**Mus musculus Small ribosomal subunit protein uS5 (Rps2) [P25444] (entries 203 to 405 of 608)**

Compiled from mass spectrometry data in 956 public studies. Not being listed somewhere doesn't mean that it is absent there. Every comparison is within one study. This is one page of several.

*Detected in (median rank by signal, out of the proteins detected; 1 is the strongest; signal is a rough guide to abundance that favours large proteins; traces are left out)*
• brainstem; rank 320 of 5000 (2 studies, 220 to 410)
• cortical cultures; rank 300 of 4200 (1 study)
• cortical cultures (Mus musculus with Human alphaherpesvirus 1); rank 300 of 4100 (1 study)
• liver; rank 310 of 4400 (98 studies, middle half 240 to 420)
• lung; rank 340 of 5000 (21 studies, middle half 280 to 560)
• inhibitory forebrain neurons; rank 290 of 3800 (1 study)
• cornea (Mus musculus with Homo sapiens); rank 140 of 830 (1 study)
• colon crypt stem cells; rank 190 of 1600 (1 study)
• intestine; rank 380 of 6000 (4 studies, 200 to 750)
• type II pneumocytes; rank 200 of 1600 (1 study)
• bone marrow-derived macrophages (Mus musculus with Mycobacterium avium); rank 230 of 2100 (1 study)
• hepatocytes; rank 300 of 3600 (6 studies, 67 to 1900)
• midbrain; rank 360 of 5100 (1 study)
• NCU10K cells; rank 310 of 3600 (1 study)
• hippocampal CA pyramidal cell layer; rank 310 of 3800 (1 study)
• kidney (Mus musculus with Mouse kidney parvovirus); rank 240 of 2100 (1 study)
• naive CD4+ T cells; rank 300 of 3500 (4 studies, 120 to 790)
• TtT/GF cells; rank 230 of 2000 (1 study)
• glomerulus; rank 350 of 4200 (5 studies, 130 to 560)
• gonadal adipose tissue; rank 430 of 6400 (1 study)
• cecal submucosal edema; rank 240 of 2100 (1 study)
• left atrium; rank 400 of 5300 (2 studies, 330 to 460)
• kidney; rank 370 of 4600 (29 studies, middle half 270 to 650)
• right atrium; rank 410 of 5500 (2 studies, 400 to 420)
• pulmonary artery smooth muscle cells; rank 270 of 2200 (1 study)
• colon absorptive progenitor cells; rank 230 of 1600 (1 study)
• forebrain excitatory neurons; rank 390 of 4700 (1 study)
• mast cells; rank 470 of 6600 (1 study)
• Hoxb8-derived neutrophils; rank 370 of 3900 (1 study)
• prefrontal cortex; rank 440 of 5600 (4 studies, 340 to 480)
• glomeruli; rank 590 of 9700 (1 study)
• lung neutrophils; rank 390 of 4000 (2 studies, 250 to 530)
• sciatic nerve; rank 460 of 5500 (6 studies, 240 to 1800)
• 8-cell embryo; rank 400 of 3900 (2 studies, 230 to 560)
• colon enterocytes; rank 250 of 1500 (1 study)
• bone marrow stromal cells; rank 180 of 800 (1 study)
• lung fibroblasts; rank 540 of 7100 (1 study)
• back skin dermis; rank 280 of 1900 (1 study)
• subcutaneous white adipose tissue; rank 510 of 6100 (3 studies, 480 to 680)
• monocytic MDSCs; rank 290 of 1900 (1 study)
• nucleus pulposus; rank 440 of 4300 (1 study)
• lung endothelial cells; rank 200 of 900 (1 study)
• cerebellum; rank 410 of 3600 (11 studies, middle half 370 to 700)
• dentate gyrus granule cell layer; rank 420 of 3700 (1 study)
• cultured hippocampal neurons; rank 460 of 4400 (1 study)
• N9 microglia; rank 550 of 6300 (1 study)
• extensor digitorum longus muscle; rank 400 of 3400 (2 studies, 380 to 430)
• diaphragm; rank 540 of 6100 (1 study)
• MII oocytes; rank 500 of 5200 (3 studies, 340 to 790)
• frontal cortex; rank 510 of 5400 (2 studies, 310 to 710)
• liver endothelial cells; rank 450 of 4100 (1 study)
• blood myeloid cells; rank 550 of 6000 (1 study)
• activated CD4+ T cells; rank 480 of 4600 (2 studies, 250 to 700)
• heart endothelial cells; rank 200 of 820 (1 study)
• kidney abscess (Mus musculus with Staphylococcus aureus); rank 330 of 2100 (1 study)
• calvaria; rank 490 of 4600 (1 study)
• spleen T cells; rank 420 of 3300 (1 study)
• humerus; rank 110 of 240 (1 study)
• skeletal muscle endothelial cells; rank 210 of 810 (1 study)
• colon secretory progenitor cells; rank 250 of 1100 (1 study)
• brown adipose tissue; rank 470 of 3800 (12 studies, middle half 390 to 690)
• left ventricle; rank 520 of 4600 (7 studies, 180 to 800)
• podocytes; rank 580 of 5500 (2 studies, 250 to 910)
• full-grown oocytes; rank 450 of 3200 (2 studies, 320 to 570)
• saliva; rank 420 of 2700 (1 study)
• kidney tubules; rank 630 of 6100 (2 studies, 370 to 880)
• oocytes; rank 360 of 2000 (8 studies, middle half 310 to 440)
• trachea; rank 290 of 1300 (1 study)
• right ventricle; rank 560 of 4800 (4 studies, 450 to 850)
• ear dermis; rank 360 of 2000 (1 study)
• mixed forebrain culture; rank 480 of 3300 (1 study)
• MC3T3 cells; rank 180 of 480 (1 study)
• motor cortex; rank 380 of 2100 (1 study)
• ventral tegmental area; rank 480 of 3200 (1 study)
• pre-B cells; rank 470 of 3000 (2 studies, 100 to 830)
• late 1-cell embryo; rank 620 of 5200 (2 studies, 390 to 840)
• triceps brachii muscle; rank 390 of 2000 (1 study)
• synovial fluid; rank 390 of 2000 (1 study)
• olfactory bulb; rank 620 of 4800 (2 studies, 310 to 920)
• heart left ventricle; rank 450 of 2500 (8 studies, middle half 360 to 700)
• 2-cell embryo; rank 420 of 2200 (1 study)
• aortic arch; rank 400 of 1900 (2 studies, 320 to 470)
• muscle-tendon junction; rank 530 of 3400 (1 study)
• cerebral cortex; rank 600 of 4400 (16 studies, middle half 450 to 720)
• thalamus; rank 860 of 8800 (1 study)
• tibialis anterior muscle; rank 410 of 2000 (3 studies, 310 to 1000)
• muscle; rank 550 of 3500 (3 studies, 530 to 590)
• abscess interface (Mus musculus with Staphylococcus aureus); rank 440 of 2200 (1 study)
• skeletal muscle; rank 540 of 3300 (15 studies, middle half 380 to 580)
• retina; rank 520 of 3100 (15 studies, middle half 420 to 650)
• morula; rank 550 of 3300 (3 studies, 430 to 1300)
• colon tuft cells; rank 280 of 830 (1 study)
• brain endothelial cells; rank 590 of 3700 (6 studies, 210 to 840)
• cortical astrocytes; rank 600 of 3900 (2 studies, 260 to 950)
• hepatocellular carcinoma tumor; rank 320 of 1100 (1 study)
• spinal cord; rank 560 of 3300 (6 studies, 240 to 890)
• circle of Willis; rank 620 of 4000 (1 study)
• hippocampal slice culture; rank 420 of 1800 (1 study)
• cortico-hippocampal neurons; rank 620 of 3800 (1 study)
• epididymal white adipose tissue; rank 700 of 4800 (5 studies, 370 to 890)
• cardiomyocytes; rank 430 of 1800 (3 studies, 170 to 460)
• primary hepatocytes; rank 720 of 4900 (2 studies, 260 to 1200)
• NSC-34 cells; rank 830 of 6300 (1 study)
• gastrocnemius muscle; rank 610 of 3400 (5 studies, 390 to 1000)
• visceral adipose tissue; rank 830 of 6300 (2 studies, 420 to 1200)
• embryonic heart ventricle; rank 240 of 500 (1 study)
• cortical GFP-negative cells; rank 660 of 3900 (2 studies, 330 to 1000)
• forearm bone; rank 850 of 6400 (1 study)
• pelvis; rank 840 of 6100 (1 study)
• aortic root; rank 530 of 2400 (1 study)
• blood plasma; rank 530 of 2400 (1 study)
• flexor digitorum brevis muscle; rank 440 of 1700 (1 study)
• colonic mucus; rank 430 of 1500 (1 study)
• heart; rank 640 of 3400 (36 studies, middle half 480 to 810)
• late 2-cell embryo; rank 810 of 5200 (2 studies, 540 to 1100)
• sperm; rank 730 of 4200 (3 studies, 640 to 770)
• intestinal dendritic cells; rank 270 of 580 (1 study)
• hippocampus; rank 720 of 4100 (46 studies, middle half 550 to 930)
• brain; rank 760 of 4400 (45 studies, middle half 550 to 990)
• aorta; rank 690 of 3600 (5 studies, 330 to 1300)
• tendon; rank 550 of 2300 (3 studies, 67 to 660)
• soleus muscle; rank 680 of 3500 (8 studies, middle half 440 to 1200)
• skeletal muscle fibers; rank 440 of 1500 (3 studies, 230 to 1200)
• superior mesenteric artery; rank 580 of 2400 (1 study)
• striatum; rank 800 of 4700 (11 studies, middle half 630 to 1000)
• cornea; rank 380 of 1000 (2 studies, 140 to 630)
• subcutaneous adipose tissue; rank 960 of 6200 (2 studies, 370 to 1500)
• hypothalamus; rank 770 of 3900 (9 studies, middle half 740 to 1000)
• periodontal ligament; rank 280 of 500 (1 study)
• 4-cell embryo; rank 760 of 3600 (2 studies, 470 to 1100)
• gonadal white adipose tissue; rank 410 of 1000 (1 study)
• forebrain; rank 880 of 4700 (2 studies, 620 to 1100)
• bronchoalveolar lavage fluid; rank 560 of 1900 (2 studies, 440 to 680)
• femur; rank 790 of 3700 (2 studies, 490 to 1100)
• astrocytes; rank 1100 of 6800 (2 studies, 310 to 1900)
• Purkinje cells; rank 710 of 2600 (1 study)
• quadriceps muscle; rank 780 of 3100 (3 studies, 390 to 1500)
• tear fluid; rank 510 of 1300 (2 studies, 400 to 610)
• intestinal crypt (Paneth cell-enriched); rank 450 of 1000 (1 study)
• medial prefrontal cortex; rank 700 of 2400 (1 study)
• nucleus accumbens; rank 620 of 1900 (3 studies, 480 to 1000)
• cochlea; rank 530 of 1300 (1 study)
• germinal vesicle oocytes; rank 910 of 3800 (2 studies, 900 to 920)
• 1-cell embryo; rank 680 of 2000 (2 studies, 350 to 1000)
• intestinal villus; rank 510 of 1000 (1 study)
• urine; rank 710 of 2000 (1 study)
• heart infarct border zone; rank 880 of 2900 (1 study)
• lacrimal gland; rank 630 of 1500 (1 study)
• kidney cortex; rank 700 of 1700 (2 studies, 510 to 900)
• feces (microbial community with Mus musculus); rank 480 of 750 (1 study)
• dentate gyrus; rank 1100 of 3800 (2 studies, 270 to 1900)
• small mesenteric artery; rank 580 of 1100 (1 study)
• Renca cells; rank 560 of 920 (1 study)
• cortex; rank 940 of 2500 (3 studies, 500 to 970)
• metaphase II oocytes; rank 760 of 1600 (1 study)
• cone photoreceptors; rank 660 of 1100 (1 study)
• corpus callosum; rank 1500 of 5100 (2 studies, 1100 to 2000)
• renal proximal tubule cells; rank 1100 of 2000 (1 study)
• peripheral nerve; rank 1400 of 2900 (1 study)
• rectus femoris muscle; rank 1300 of 2700 (1 study)
• ventral mesencephalon; rank 1000 of 1500 (1 study)
• cerebral microvessels; rank 1300 of 2300 (1 study)
• dorsal root ganglion macrophages; rank 1200 of 1900 (1 study)
• cerebrospinal fluid; rank 1300 of 2000 (2 studies)
• hippocampal graft (Homo sapiens with Mus musculus); rank 3800 of 7600 (1 study)

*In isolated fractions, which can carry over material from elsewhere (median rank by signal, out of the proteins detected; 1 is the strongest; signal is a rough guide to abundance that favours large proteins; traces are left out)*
• neocortex, 80S ribosomes; rank 5 of 2200 (1 study)
• neocortex, polysomes; rank 14 of 2000 (1 study)
• embryonic tissues, ribosomes; rank 10 of 570 (1 study)
• iKras PDAC cells, RNA-bound proteins (OOPS interface); rank 21 of 2200 (1 study)
• embryonic stem cells, ribosome-associated proteins; rank 16 of 730 (1 study)
• embryonic stem cells, ribosome pellet; rank 18 of 730 (1 study)
• RAW264.7 osteoclast-like cells, extracellular vesicles; rank 21 of 610 (1 study)
• embryonic stem cells, mitotic chromosomes; rank 49 of 3100 (1 study)
• cortical neurons, membranes; rank 39 of 1900 (1 study)
• cancer-associated fibroblasts, culture medium; rank 64 of 3400 (1 study)
• hepatic stellate cells, cytosol; rank 64 of 3100 (1 study)
• embryonic stem cells, cytosol; rank 69 of 3300 (1 study)
• small intestinal epithelial cells, cytosol; rank 86 of 4900 (1 study)
• induced regulatory T cells, cell surface; rank 60 of 2400 (1 study)
• macrophages, ribosomes; rank 49 of 1400 (1 study)
• forebrain, ribosome-enriched fraction; rank 26 of 400 (1 study)
• brain, RNA-bound proteins (XRNAX); rank 34 of 670 (1 study)
• MC3T3-E1 cells, matrix vesicles; rank 54 of 1600 (1 study)
• testis, 80S ribosomes; rank 51 of 1400 (1 study)
• embryonic stem cells, nucleus; rank 100 of 5400 (2 studies, 81 to 120)
• 4T1 cells, small extracellular vesicles; rank 82 of 3300 (2 studies, 66 to 98)
• C2C12 cells, cytoplasm; rank 120 of 6900 (1 study)
• cytotoxic T cells, culture medium; rank 49 of 1000 (1 study)
• J774 macrophages, light membranes; rank 87 of 3100 (1 study)
• mesothelial cells, cytosol; rank 100 of 4200 (1 study)
• frontal cortex, synaptosomes; rank 87 of 3000 (1 study)
• T-cell blasts, exosomes; rank 89 of 3100 (1 study)
• kidney, ribosomes; rank 29 of 310 (1 study)
• liver, nuclear extract; rank 130 of 6500 (1 study)
• bone marrow, cytoplasm; rank 150 of 7300 (1 study)
• bone marrow-derived dendritic cells, phagosomes; rank 83 of 2300 (1 study)
• mesothelial cells, membranes; rank 140 of 6000 (1 study)
• GT1-7 cells, light organelle pellet; rank 120 of 3500 (1 study)
• embryonic fibroblasts, chromatin gradient fraction 2; rank 87 of 1900 (1 study)
• brain, ribosomes; rank 37 of 340 (1 study)
• stem cells, chromatin; rank 140 of 4300 (1 study)
• liver, ribosomes; rank 35 of 280 (1 study)
• Engelbreth-Holm-Swarm sarcoma, extracellular matrix; rank 86 of 1600 (1 study)